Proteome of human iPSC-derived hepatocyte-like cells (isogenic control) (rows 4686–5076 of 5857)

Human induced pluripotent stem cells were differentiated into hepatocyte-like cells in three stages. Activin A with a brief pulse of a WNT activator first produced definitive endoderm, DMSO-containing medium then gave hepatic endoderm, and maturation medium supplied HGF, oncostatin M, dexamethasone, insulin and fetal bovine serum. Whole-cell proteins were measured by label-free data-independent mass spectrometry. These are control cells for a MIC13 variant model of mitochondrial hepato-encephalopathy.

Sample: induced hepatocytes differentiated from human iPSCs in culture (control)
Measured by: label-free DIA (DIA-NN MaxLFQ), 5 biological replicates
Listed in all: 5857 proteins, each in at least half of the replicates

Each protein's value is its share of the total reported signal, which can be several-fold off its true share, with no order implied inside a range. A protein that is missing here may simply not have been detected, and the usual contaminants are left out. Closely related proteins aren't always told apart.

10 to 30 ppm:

| Gene | Accession | Name |
| --- | --- | --- |
| ABCC10 | Q5T3U5 | ATP-binding cassette sub-family C member 10 |
| ABHD2 | P08910 | Monoacylglycerol lipase ABHD2 |
| ABHD3 | Q8WU67 | Phospholipase ABHD3 |
| ACVR1B | P36896 | Activin receptor type-1B |
| ADCK5 | Q3MIX3 | Uncharacterized aarF domain-containing protein kinase 5 |
| ADCY9 | O60503 | Adenylate cyclase type 9 |
| ADGRL2 | O95490 | Adhesion G protein-coupled receptor L2 |
| AGFG2 | O95081 | Arf-GAP domain and FG repeat-containing protein 2 |
| AKT2 | P31751 | RAC-beta serine/threonine-protein kinase |
| ALPL | P05186 | Alkaline phosphatase, tissue-nonspecific isozyme |
| ALS2 | Q96Q42 | Alsin |
| AMDHD2 | Q9Y303 | N-acetylglucosamine-6-phosphate deacetylase |
| AMOT | Q4VCS5 | Angiomotin |
| AMOTL2 | Q9Y2J4 | Angiomotin-like protein 2 |
| ANAPC2 | Q9UJX6 | Anaphase-promoting complex subunit 2 |
| ANKHD1 | Q8IWZ3 | Ankyrin repeat and KH domain-containing protein 1 |
| ANKRD28 | O15084 | Serine/threonine-protein phosphatase 6 regulatory ankyrin repeat subunit A |
| ANKRD50 | Q9ULJ7 | Ankyrin repeat domain-containing protein 50 |
| AP5Z1 | O43299 | AP-5 complex subunit zeta-1 |
| ARHGAP10 | A1A4S6 | Rho GTPase-activating protein 10 |
| ARHGEF18 | Q6ZSZ5 | Rho guanine nucleotide exchange factor 18 |
| ARHGEF40 | Q8TER5 | Rho guanine nucleotide exchange factor 40 |
| ARMC6 | Q6NXE6 | Armadillo repeat-containing protein 6 |
| ASNS | P08243 | Asparagine synthetase [glutamine-hydrolyzing] |
| ATF7IP | Q6VMQ6 | Activating transcription factor 7-interacting protein 1 |
| ATG3 | Q9NT62 | Ubiquitin-like-conjugating enzyme ATG3 |
| AVL9 | Q8NBF6 | Late secretory pathway protein AVL9 homolog |
| B3GLCT | Q6Y288 | Beta-1,3-glucosyltransferase |
| B3GNT2 | Q9NY97 | N-acetyllactosaminide beta-1,3-N-acetylglucosaminyltransferase 2 |
| BAG4 | O95429 | BAG family molecular chaperone regulator 4 |
| BLTP3B | A0JNW5 | Bridge-like lipid transfer protein family member 3B |
| BORCS5 | Q969J3 | BLOC-1-related complex subunit 5 |
| BROX | Q5VW32 | BRO1 domain-containing protein BROX |
| BTAF1 | O14981 | TATA-binding protein-associated factor 172 |
| BUD23 | O43709 | 18S rRNA (guanine-N(7))-methyltransferase |
| C2CD2 | Q9Y426 | C2 domain-containing protein 2 |
| CA5B | Q9Y2D0 | Carbonic anhydrase 5B, mitochondrial |
| CCDC134 | Q9H6E4 | Coiled-coil domain-containing protein 134 |
| CCDC25 | Q86WR0 | Coiled-coil domain-containing protein 25 |
| CCDC8 | Q9H0W5 | Coiled-coil domain-containing protein 8 |
| CCDC97 | Q96F63 | Coiled-coil domain-containing protein 97 |
| CD302 | Q8IX05 | CD302 antigen |
| CDC23 | Q9UJX2 | Cell division cycle protein 23 homolog |
| CDC27 | P30260 | Cell division cycle protein 27 homolog |
| CDC37L1 | Q7L3B6 | Hsp90 co-chaperone Cdc37-like 1 |
| CDCP1 | Q9H5V8 | CUB domain-containing protein 1 |
| CDK7 | P50613 | Cyclin-dependent kinase 7 |
| CDKN2AIPNL | Q96HQ2 | CDKN2AIP N-terminal-like protein |
| CELF2 | O95319 | CUGBP Elav-like family member 2 |
| CFAP20 | Q9Y6A4 | Cilia- and flagella-associated protein 20 |
| CFDP1 | Q9UEE9 | Craniofacial development protein 1 |
| CHD8 | Q9HCK8 | Chromodomain-helicase-DNA-binding protein 8 |
| CHMP7 | Q8WUX9 | Charged multivesicular body protein 7 |
| CIDEB | Q9UHD4 | Lipid transferase CIDEB |
| CLN6 | Q9NWW5 | Ceroid-lipofuscinosis neuronal protein 6 |
| CNKSR2 | Q8WXI2 | Connector enhancer of kinase suppressor of ras 2 |
| CNNM2 | Q9H8M5 | Metal transporter CNNM2 |
| CNOT2 | Q9NZN8 | CCR4-NOT transcription complex subunit 2 |
| COL26A1 | Q96A83 | Collagen alpha-1(XXVI) chain |
| COMMD8 | Q9NX08 | COMM domain-containing protein 8 |
| COX15 | Q7KZN9 | Heme A synthase COX15 |
| CPZ | Q66K79 | Carboxypeptidase Z |
| CREBBP | Q92793 | CREB-binding protein |
| CUL4A | Q13619 | Cullin-4A |
| CWF19L2 | Q2TBE0 | CWF19-like protein 2 |
| CXXC1 | Q9P0U4 | CXXC-type zinc finger protein 1 |
| CYFIP2 | Q96F07 | Cytoplasmic FMR1-interacting protein 2 |
| D2HGDH | Q8N465 | D-2-hydroxyglutarate dehydrogenase, mitochondrial |
| DAAM1 | Q9Y4D1 | Disheveled-associated activator of morphogenesis 1 |
| DCAF1 | Q9Y4B6 | DDB1- and CUL4-associated factor 1 |
| DCP2 | Q8IU60 | m7GpppN-mRNA hydrolase |
| DDX31 | Q9H8H2 | ATP-dependent DNA helicase DDX31 |
| DDX51 | Q8N8A6 | ATP-dependent RNA helicase DDX51 |
| DENND10 | Q8TCE6 | DENN domain-containing protein 10 |
| DMAC2L | Q99766 | ATP synthase subunit s, mitochondrial |
| DNAJB14 | Q8TBM8 | DnaJ homolog subfamily B member 14 |
| DNTTIP1 | Q9H147 | Deoxynucleotidyltransferase terminal-interacting protein 1 |
| DNTTIP2 | Q5QJE6 | Deoxynucleotidyltransferase terminal-interacting protein 2 |
| DPF2 | Q92785 | Zinc finger protein ubi-d4 |
| EDEM3 | Q9BZQ6 | ER degradation-enhancing alpha-mannosidase-like protein 3 |
| EIF1AD | Q8N9N8 | Probable RNA-binding protein EIF1AD |
| EIF4E2 | O60573 | Eukaryotic translation initiation factor 4E type 2 |
| EIF4G3 | O43432 | Eukaryotic translation initiation factor 4 gamma 3 |
| ELL | P55199 | RNA polymerase II elongation factor ELL |
| EMB | Q6PCB8 | Embigin |
| ENPEP | Q07075 | Glutamyl aminopeptidase |
| ENTPD7 | Q9NQZ7 | Ectonucleoside triphosphate diphosphohydrolase 7 |
| ESAM | Q96AP7 | Endothelial cell-selective adhesion molecule |
| EXOG | Q9Y2C4 | Nuclease EXOG, mitochondrial |
| FAM8A1 | Q9UBU6 | Protein FAM8A1 |
| FBXO22 | Q8NEZ5 | F-box only protein 22 |
| FCHO2 | Q0JRZ9 | F-BAR domain only protein 2 |
| FGF17 | O60258 | Fibroblast growth factor 17 |
| FGL1 | Q08830 | Fibrinogen-like protein 1 |
| FIBP | O43427 | Acidic fibroblast growth factor intracellular-binding protein |
| FLRT2 | O43155 | Leucine-rich repeat transmembrane protein FLRT2 |
| FMO4 | P31512 | Dimethylaniline monooxygenase [N-oxide-forming] 4 |
| FOXK2 | Q01167 | Forkhead box protein K2 |
| FOXP4 | Q8IVH2 | Forkhead box protein P4 |
| GAS7 | O60861 | Growth arrest-specific protein 7 |
| GDAP1 | Q8TB36 | Ganglioside-induced differentiation-associated protein 1 |
| GNAO1 | P09471 | Guanine nucleotide-binding protein G(o) subunit alpha |
| GPALPP1 | Q8IXQ4 | GPALPP motifs-containing protein 1 |
| GRAMD1B | Q3KR37 | Protein Aster-B |
| GRIP1 | Q9Y3R0 | Glutamate receptor-interacting protein 1 |
| GSE1 | Q14687 | Genetic suppressor element 1 |
| GSK3A | P49840 | Glycogen synthase kinase-3 alpha |
| GTF2H2 | Q13888 | General transcription factor IIH subunit 2 |
| HAUS1 | Q96CS2 | HAUS augmin-like complex subunit 1 |
| HECTD3 | Q5T447 | E3 ubiquitin-protein ligase HECTD3 |
| HELZ | P42694 | Probable helicase with zinc finger domain |
| HGH1 | Q9BTY7 | Protein HGH1 homolog |
| HLA-E | P13747 | HLA class I histocompatibility antigen, alpha chain E |
| HPF1 | Q9NWY4 | Histone PARylation factor 1 |
| HPS3 | Q969F9 | BLOC-2 complex member HPS3 |
| HS6ST2 | Q96MM7 | Heparan-sulfate 6-O-sulfotransferase 2 |
| HSPA4L | O95757 | Heat shock 70 kDa protein 4L |
| HVCN1 | Q96D96 | Voltage-gated hydrogen channel 1 |
| IGF2 | P01344 | Insulin-like growth factor 2 |
| IGFBP4 | P22692 | Insulin-like growth factor-binding protein 4 |
| INIP | Q9NRY2 | SOSS complex subunit C |
| INPP5K | Q9BT40 | Inositol polyphosphate 5-phosphatase K |
| IPO8 | O15397 | Importin-8 |
| IRF2BP2 | Q7Z5L9 | Interferon regulatory factor 2-binding protein 2 |
| JMJD1C | Q15652 | Probable JmjC domain-containing histone demethylation protein 2C |
| KANK2 | Q63ZY3 | KN motif and ankyrin repeat domain-containing protein 2 |
| KCNK1 | O00180 | Potassium channel subfamily K member 1 |
| KCTD12 | Q96CX2 | BTB/POZ domain-containing protein KCTD12 |
| KCTD15 | Q96SI1 | BTB/POZ domain-containing protein KCTD15 |
| KDM5C | P41229 | Lysine-specific demethylase 5C |
| KIRREL1 | Q96J84 | Kin of IRRE-like protein 1 |
| LAGE3 | Q14657 | EKC/KEOPS complex subunit LAGE3 |
| LANCL1 | O43813 | Glutathione S-transferase LANCL1 |
| LANCL2 | Q9NS86 | LanC-like protein 2 |
| LIMS2 | Q7Z4I7 | LIM and senescent cell antigen-like-containing domain protein 2 |
| LRP6 | O75581 | Low-density lipoprotein receptor-related protein 6 |
| LRRC8E | Q6NSJ5 | Volume-regulated anion channel subunit LRRC8E |
| MACO1 | Q8N5G2 | Macoilin |
| MAN2A2 | P49641 | Alpha-mannosidase 2x |
| MAP1A | P78559 | Microtubule-associated protein 1A |
| MAP1LC3B2/MAP1LC3B | A6NCE7 | Microtubule-associated protein 1 light chain 3 beta 2 |
| MAPK8IP3 | Q9UPT6 | C-Jun-amino-terminal kinase-interacting protein 3 |
| MAX | P61244 | Protein max |
| MAZ | P56270 | Myc-associated zinc finger protein |
| MED12 | Q93074 | Mediator of RNA polymerase II transcription subunit 12 |
| MED29 | Q9NX70 | Mediator of RNA polymerase II transcription subunit 29 |
| MGA | Q8IWI9 | MAX gene-associated protein |
| MGAT4B | Q9UQ53 | Alpha-1,3-mannosyl-glycoprotein 4-beta-N-acetylglucosaminyltransferase B |
| MICAL3 | Q7RTP6 | [F-actin]-monooxygenase MICAL3 |
| MKRN2 | Q9H000 | E3 ubiquitin-protein ligase makorin-2 |
| MMS19 | Q96T76 | MMS19 nucleotide excision repair protein homolog |
| MOCS1 | Q9NZB8 | Molybdenum cofactor biosynthesis protein 1 |
| MPG | P29372 | DNA-3-methyladenine glycosylase |
| MRI1 | Q9BV20 | Methylthioribose-1-phosphate isomerase |
| MRM1 | Q6IN84 | rRNA methyltransferase 1, mitochondrial |
| MRM2 | Q9UI43 | rRNA methyltransferase 2, mitochondrial |
| MTFR1 | Q15390 | Mitochondrial fission regulator 1 |
| MTMR1 | Q13613 | Phosphatidylinositol-3-phosphate phosphatase MTMR1 |
| MTMR10 | Q9NXD2 | Myotubularin-related protein 10 |
| MTMR9 | Q96QG7 | Myotubularin-related protein 9 |
| MTO1 | Q9Y2Z2 | 5-taurinomethyluridine-[tRNA] synthase subunit MTO1, mitochondrial |
| MTRF1 | O75570 | Peptide chain release factor 1, mitochondrial |
| MTX3 | Q5HYI7 | Metaxin-3 |
| MVK | Q03426 | Mevalonate kinase |
| NAA30 | Q147X3 | N-alpha-acetyltransferase 30 |
| NADSYN1 | Q6IA69 | Glutamine-dependent NAD(+) synthetase |
| NAV2 | Q8IVL1 | Neuron navigator 2 |
| NCBP3 | Q53F19 | Nuclear cap-binding protein subunit 3 |
| NCK1 | P16333 | SH2/SH3 adapter protein NCK1 |
| NCOA5 | Q9HCD5 | Nuclear receptor coactivator 5 |
| NDST1 | P52848 | Bifunctional heparan sulfate N-deacetylase/N-sulfotransferase 1 |
| NEDD4 | P46934 | E3 ubiquitin-protein ligase NEDD4 |
| NF2 | P35240 | Merlin |
| NFYC | Q13952 | Nuclear transcription factor Y subunit gamma |
| NINJ1 | Q92982 | Ninjurin-1 |
| NISCH | Q9Y2I1 | Nischarin |
| NME7 | Q9Y5B8 | Nucleoside diphosphate kinase homolog 7 |
| NODAL | Q96S42 | Nodal homolog |
| NOSIP | Q9Y314 | Nitric oxide synthase-interacting protein |
| NPNT | Q6UXI9 | Nephronectin |
| NRCAM | Q92823 | Neuronal cell adhesion molecule |
| NRP1 | O14786 | Neuropilin-1 |
| NT5DC1 | Q5TFE4 | 5'-nucleotidase domain-containing protein 1 |
| NUBP1 | P53384 | Cytosolic Fe-S cluster assembly factor NUBP1 |
| NUBP2 | Q9Y5Y2 | Cytosolic Fe-S cluster assembly factor NUBP2 |
| NUDT1 | P36639 | Oxidized purine nucleoside triphosphate hydrolase |
| ORAI1 | Q96D31 | Calcium release-activated calcium channel protein 1 |
| ORC3 | Q9UBD5 | Origin recognition complex subunit 3 |
| ORC4 | O43929 | Origin recognition complex subunit 4 |
| OSBPL3 | Q9H4L5 | Oxysterol-binding protein-related protein 3 |
| OTUD4 | Q01804 | OTU domain-containing protein 4 |
| PAFAH2 | Q99487 | Platelet-activating factor acetylhydrolase 2, cytoplasmic |
| PARL | Q9H300 | Presenilin-associated rhomboid-like protein, mitochondrial |
| PAXBP1 | Q9Y5B6 | PAX3- and PAX7-binding protein 1 |
| PAXIP1 | Q6ZW49 | PAX-interacting protein 1 |
| PBLD | P30039 | Phenazine biosynthesis-like domain-containing protein |
| PBX2 | P40425 | Pre-B-cell leukemia transcription factor 2 |
| PCF11 | O94913 | Pre-mRNA cleavage complex 2 protein Pcf11 |
| PDCD4 | Q53EL6 | Programmed cell death protein 4 |
| PDCL | Q13371 | Phosducin-like protein |
| PDCL3 | Q9H2J4 | Phosducin-like protein 3 |
| PDK1 | Q15118 | [Pyruvate dehydrogenase (acetyl-transferring)] kinase isozyme 1, mitochondrial |
| PDPK1 | O15530 | 3-phosphoinositide-dependent protein kinase 1 |
| PEAK1 | Q9H792 | Inactive tyrosine-protein kinase PEAK1 |
| PET100 | P0DJ07 | Protein PET100 homolog, mitochondrial |
| PFKFB2 | O60825 | 6-phosphofructo-2-kinase/fructose-2,6-bisphosphatase 2 |
| PGGHG | Q32M88 | Protein-glucosylgalactosylhydroxylysine glucosidase |
| PHAX | Q9H814 | Phosphorylated adapter RNA export protein |
| PHC2 | Q8IXK0 | Polyhomeotic-like protein 2 |
| PHF10 | Q8WUB8 | PHD finger protein 10 |
| PHRF1 | Q9P1Y6 | PHD and RING finger domain-containing protein 1 |
| PI4K2B | Q8TCG2 | Phosphatidylinositol 4-kinase type 2-beta |
| PID1 | Q7Z2X4 | PTB-containing, cubilin and LRP1-interacting protein |
| PIK3C3 | Q8NEB9 | Phosphatidylinositol 3-kinase catalytic subunit type 3 |
| PIK3R4 | Q99570 | Phosphoinositide 3-kinase regulatory subunit 4 |
| PITPNM1 | O00562 | Membrane-associated phosphatidylinositol transfer protein 1 |
| PLCG2 | P16885 | 1-phosphatidylinositol 4,5-bisphosphate phosphodiesterase gamma-2 |
| PLEKHA8P1/PLEKHA8 | O95397 | Putative protein PLEKHA9 |
| PLPP3 | O14495 | Phospholipid phosphatase 3 |
| PLXDC2 | Q6UX71 | Plexin domain-containing protein 2 |
| PLXNA3 | P51805 | Plexin-A3 |
| PMF1 | Q6P1K2 | Polyamine-modulated factor 1 |
| PNISR | Q8TF01 | Arginine/serine-rich protein PNISR |
| PNKD | Q8N490 | Probable thioesterase PNKD |
| POMGNT1 | Q8WZA1 | Protein O-linked-mannose beta-1,2-N-acetylglucosaminyltransferase 1 |
| PPDPF | Q9H3Y8 | Pancreatic progenitor cell differentiation and proliferation factor |
| PPP3R1 | P63098 | Calcineurin subunit B type 1 |
| PPP4R1 | Q8TF05 | Serine/threonine-protein phosphatase 4 regulatory subunit 1 |
| PPP6R2 | O75170 | Serine/threonine-protein phosphatase 6 regulatory subunit 2 |
| PRAG1 | Q86YV5 | Inactive tyrosine-protein kinase PRAG1 |
| PRKAA2 | P54646 | 5'-AMP-activated protein kinase catalytic subunit alpha-2 |
| PRKAG1 | P54619 | 5'-AMP-activated protein kinase subunit gamma-1 |
| PRPSAP1 | Q14558 | Phosphoribosyl pyrophosphate synthase-associated protein 1 |
| PRR12 | Q9ULL5 | Proline-rich protein 12 |
| PRSS8 | Q16651 | Prostasin |
| PSMG2 | Q969U7 | Proteasome assembly chaperone 2 |
| PSMG4 | Q5JS54 | Proteasome assembly chaperone 4 |
| PTK2B | Q14289 | Protein-tyrosine kinase 2-beta |
| PTPN21 | Q16825 | Tyrosine-protein phosphatase non-receptor type 21 |
| PTPRS | Q13332 | Receptor-type tyrosine-protein phosphatase S |
| Q6ZSR9 | Q6ZSR9 | Uncharacterized protein FLJ45252 |
| RAB22A | Q9UL26 | Ras-related protein Rab-22A |
| RAB3IL1 | Q8TBN0 | Guanine nucleotide exchange factor for Rab-3A |
| RAP1GDS1 | P52306 | Rap1 GTPase-GDP dissociation stimulator 1 |
| RB1CC1 | Q8TDY2 | RB1-inducible coiled-coil protein 1 |
| RBM22 | Q9NW64 | Pre-mRNA-splicing factor RBM22 |
| RBM7 | Q9Y580 | RNA-binding protein 7 |
| RCOR3 | Q9P2K3 | REST corepressor 3 |
| RELA | Q04206 | Transcription factor p65 |
| RFLNA | Q6ZTI6 | Refilin-A |
| RHBDF2 | Q6PJF5 | Inactive rhomboid protein 2 |
| RHOBTB3 | O94955 | Rho-related BTB domain-containing protein 3 |
| RIPK1 | Q13546 | Receptor-interacting serine/threonine-protein kinase 1 |
| RIPOR1 | Q6ZS17 | Rho family-interacting cell polarization regulator 1 |
| RNF126 | Q9BV68 | E3 ubiquitin-protein ligase RNF126 |
| RPUSD2 | Q8IZ73 | Pseudouridylate synthase RPUSD2 |
| RRM2B | Q7LG56 | Ribonucleoside-diphosphate reductase subunit M2 B |
| RSPRY1 | Q96DX4 | RING finger and SPRY domain-containing protein 1 |
| RSRC2 | Q7L4I2 | Arginine/serine-rich coiled-coil protein 2 |
| RTF2 | Q9BY42 | Replication termination factor 2 |
| RUFY3 | Q7L099 | Protein RUFY3 |
| SALL2 | Q9Y467 | Sal-like protein 2 |
| SAMD4B | Q5PRF9 | Protein Smaug homolog 2 |
| SAP30BP | Q9UHR5 | SAP30-binding protein |
| SAT2 | Q96F10 | Thialysine N-epsilon-acetyltransferase |
| SBNO1 | A3KN83 | Protein strawberry notch homolog 1 |
| SCLY | Q96I15 | Selenocysteine lyase |
| SDCBP | O00560 | Syntenin-1 |
| SDE2 | Q6IQ49 | Splicing regulator SDE2 |
| SERINC5 | Q86VE9 | Serine incorporator 5 |
| SERPING1 | P05155 | Plasma protease C1 inhibitor |
| SETX | Q7Z333 | Probable helicase senataxin |
| SGF29 | Q96ES7 | SAGA-associated factor 29 |
| SLC25A21 | Q9BQT8 | Mitochondrial 2-oxodicarboxylate carrier |
| SLC26A2 | P50443 | Sulfate transporter |
| SMURF1 | Q9HCE7 | E3 ubiquitin-protein ligase SMURF1 |
| SNCA | P37840 | Alpha-synuclein |
| SNRPA | P09012 | U1 small nuclear ribonucleoprotein A |
| SPRING1 | Q9H741 | SREBP regulating gene protein |
| SREK1 | Q8WXA9 | Splicing regulatory glutamine/lysine-rich protein 1 |
| SRGAP2 | O75044 | SLIT-ROBO Rho GTPase-activating protein 2 |
| SSRP1 | Q08945 | FACT complex subunit SSRP1 |
| STAMBP | O95630 | STAM-binding protein |
| STK38 | Q15208 | Serine/threonine-protein kinase 38 |
| SUDS3 | Q9H7L9 | Sin3 histone deacetylase corepressor complex component SDS3 |
| SUPT7L | O94864 | STAGA complex 65 subunit gamma |
| SVIP | Q8NHG7 | Small VCP/p97-interacting protein |
| SYT2 | Q8N9I0 | Synaptotagmin-2 |
| TACC2 | O95359 | Transforming acidic coiled-coil-containing protein 2 |
| TBC1D13 | Q9NVG8 | TBC1 domain family member 13 |
| TBCC | Q15814 | Tubulin-specific chaperone C |
| TCEAL4 | Q96EI5 | Transcription elongation factor A protein-like 4 |
| TDRD7 | Q8NHU6 | Tudor domain-containing protein 7 |
| TENM3 | Q9P273 | Teneurin-3 |
| TGFB2 | P61812 | Transforming growth factor beta-2 proprotein |
| TGFBRAP1 | Q8WUH2 | Transforming growth factor-beta receptor-associated protein 1 |
| THADA | Q6YHU6 | tRNA (32-2'-O)-methyltransferase regulator THADA |
| TK2 | O00142 | Thymidine kinase 2, mitochondrial |
| TLCD4 | Q96MV1 | TLC domain-containing protein 4 |
| TMEM126B | Q8IUX1 | Complex I assembly factor TMEM126B, mitochondrial |
| TMEM131 | Q92545 | Transmembrane protein 131 |
| TMEM259 | Q4ZIN3 | Membralin |
| TMPPE | Q6ZT21 | Transmembrane protein with metallophosphoesterase domain |
| TOM1L2 | Q6ZVM7 | TOM1-like protein 2 |
| TOMM20 | Q15388 | Mitochondrial import receptor subunit TOM20 homolog |
| TOP3A | Q13472 | DNA topoisomerase 3-alpha |
| TOPBP1 | Q92547 | DNA topoisomerase 2-binding protein 1 |
| TOX4 | O94842 | TOX high mobility group box family member 4 |
| TRAM2 | Q15035 | Translocating chain-associated membrane protein 2 |
| TRAPPC13 | A5PLN9 | Trafficking protein particle complex subunit 13 |
| TRAPPC5 | Q8IUR0 | Trafficking protein particle complex subunit 5 |
| TRMT2A | Q8IZ69 | tRNA (uracil-5-)-methyltransferase homolog A |
| TRMT61A | Q96FX7 | tRNA (adenine(58)-N(1))-methyltransferase catalytic subunit TRMT61A |
| TRMT61B | Q9BVS5 | tRNA (adenine(58)-N(1))-methyltransferase, mitochondrial |
| TRPM4 | Q8TD43 | Transient receptor potential cation channel subfamily M member 4 |
| TSC1 | Q92574 | Hamartin |
| TSC2 | P49815 | Tuberin |
| TTC7B | Q86TV6 | Tetratricopeptide repeat protein 7B |
| TTN | Q8WZ42 | Titin |
| TUSC2 | O75896 | Tumor suppressor candidate 2 |
| TUT7 | Q5VYS8 | Terminal uridylyltransferase 7 |
| TXN2 | Q99757 | Thioredoxin, mitochondrial |
| UBE2E1 | P51965 | Ubiquitin-conjugating enzyme E2 E1 |
| UBE3C | Q15386 | Ubiquitin-protein ligase E3C |
| UBFD1 | O14562 | Ubiquitin domain-containing protein UBFD1 |
| UBL3 | O95164 | Ubiquitin-like protein 3 |
| USF2 | Q15853 | Upstream stimulatory factor 2 |
| USP19 | O94966 | Ubiquitin carboxyl-terminal hydrolase 19 |
| USP36 | Q9P275 | Ubiquitin carboxyl-terminal hydrolase 36 |
| UTP20 | O75691 | Small subunit processome component 20 homolog |
| VKORC1L1 | Q8N0U8 | Vitamin K epoxide reductase complex subunit 1-like protein 1 |
| VPS13B | Q7Z7G8 | Intermembrane lipid transfer protein VPS13B |
| VSIR | Q9H7M9 | V-type immunoglobulin domain-containing suppressor of T-cell activation |
| VWA1 | Q6PCB0 | von Willebrand factor A domain-containing protein 1 |
| WDFY2 | Q96P53 | WD repeat and FYVE domain-containing protein 2 |
| WDR3 | Q9UNX4 | WD repeat-containing protein 3 |
| WDR6 | Q9NNW5 | tRNA (34-2'-O)-methyltransferase regulator WDR6 |
| WIPF2 | Q8TF74 | WAS/WASL-interacting protein family member 2 |
| WNK1 | Q9H4A3 | Serine/threonine-protein kinase WNK1 |
| WRNIP1 | Q96S55 | ATPase WRNIP1 |
| WWOX | Q9NZC7 | WW domain-containing oxidoreductase |
| WWP2 | O00308 | NEDD4-like E3 ubiquitin-protein ligase WWP2 |
| XXYLT1 | Q8NBI6 | Xyloside xylosyltransferase 1 |
| YY1 | P25490 | Transcriptional repressor protein YY1 |
| ZBTB40 | Q9NUA8 | Zinc finger and BTB domain-containing protein 40 |
| ZFYVE1 | Q9HBF4 | Zinc finger FYVE domain-containing protein 1 |
| ZFYVE9 | O95405 | Zinc finger FYVE domain-containing protein 9 |
| ZMYM3 | Q14202 | Zinc finger MYM-type protein 3 |
| ZMYM4 | Q5VZL5 | Zinc finger MYM-type protein 4 |
| ZNF281 | Q9Y2X9 | Zinc finger protein 281 |
| ZNF461 | Q8TAF7 | Zinc finger protein 461 |
| ZNF592 | Q92610 | Zinc finger protein 592 |
| ZNF691 | Q5VV52 | Zinc finger protein 691 |
| ZNF773 | Q6PK81 | Zinc finger protein 773 |
| ZNG1C/ZNG1E/ZNG1A | Q5JTY5 | Zinc-regulated GTPase metalloprotein activator 1C |

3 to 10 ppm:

| Gene | Accession | Protein |
| --- | --- | --- |
| ANKZF1 | Q9H8Y5 | tRNA endonuclease ANKZF1 |
| APOBEC3C | Q9NRW3 | DNA dC->dU-editing enzyme APOBEC-3C |
| ARB2A | Q8WUF8 | Cotranscriptional regulator ARB2A |
| ARL6IP4 | Q66PJ3 | ADP-ribosylation factor-like protein 6-interacting protein 4 |
| CISD3 | P0C7P0 | CDGSH iron-sulfur domain-containing protein 3, mitochondrial |
| DGCR8 | Q8WYQ5 | Microprocessor complex subunit DGCR8 |
| DNMBP | Q6XZF7 | Dynamin-binding protein |
| EFCAB14 | O75071 | EF-hand calcium-binding domain-containing protein 14 |
| FBN2 | P35556 | Fibrillin-2 |
| IRF2BP1 | Q8IU81 | Interferon regulatory factor 2-binding protein 1 |
| ITSN2 | Q9NZM3 | Intersectin-2 |
| LIPT2 | A6NK58 | Octanoyl-[acyl-carrier-protein]:protein N-octanoyltransferase LIPT2, mitochondrial |
| MAN2C1 | Q9NTJ4 | Alpha-mannosidase 2C1 |
| MANEA | Q5SRI9 | Glycoprotein endo-alpha-1,2-mannosidase |
| MAP2K3 | P46734 | Dual specificity mitogen-activated protein kinase kinase 3 |
| MFSD9 | Q8NBP5 | Major facilitator superfamily domain-containing protein 9 |
| MROH1 | Q8NDA8 | Maestro heat-like repeat-containing protein family member 1 |
| NAV1 | Q8NEY1 | Neuron navigator 1 |
| NFRKB | Q6P4R8 | Nuclear factor related to kappa-B-binding protein |
| NHLRC2 | Q8NBF2 | NHL repeat-containing protein 2 |
| OARD1 | Q9Y530 | ADP-ribose glycohydrolase OARD1 |
| PIGQ | Q9BRB3 | Phosphatidylinositol N-acetylglucosaminyltransferase subunit Q |
| RAB24 | Q969Q5 | Ras-related protein Rab-24 |
| RNF11 | Q9Y3C5 | RING finger protein 11 |
| SCAF1 | Q9H7N4 | Splicing factor, arginine/serine-rich 19 |
| SDHC | Q99643 | Succinate dehydrogenase cytochrome b560 subunit, mitochondrial |
| SHMT1 | P34896 | Serine hydroxymethyltransferase, cytosolic |
| SLC30A6 | Q6NXT4 | Zinc transporter 6 |
| STAG1 | Q8WVM7 | Cohesin subunit SA-1 |
| TRAF2 | Q12933 | TNF receptor-associated factor 2 |
| TUBGCP3 | Q96CW5 | Gamma-tubulin complex component 3 |
| TWSG1 | Q9GZX9 | Twisted gastrulation protein homolog 1 |
| ZFP91 | Q96JP5 | E3 ubiquitin-protein ligase ZFP91 |
| ZNF10 | P21506 | Zinc finger protein 10 |
| ZNF609 | O15014 | Zinc finger protein 609 |
| ZNF675 | Q8TD23 | Zinc finger protein 675 |